**atl2 Atl2 protein, Danio rerio**

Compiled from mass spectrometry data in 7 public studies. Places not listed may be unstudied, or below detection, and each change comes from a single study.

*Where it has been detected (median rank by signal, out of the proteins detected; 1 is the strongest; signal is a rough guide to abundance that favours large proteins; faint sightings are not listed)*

- atrium — #910 of 5300 (1 study)
- heart atrium — #550 of 830 (1 study)
- ventricle — #1500 of 5000 (1 study)
- PAC2 cells — #2100 of 6400 (1 study)
- liver — #2000 of 5200 (1 study)
- sperm — #2000 of 4700 (1 study)
- larval trunk — #2600 of 5700 (1 study)
- larva — #3200 of 6000 (1 study)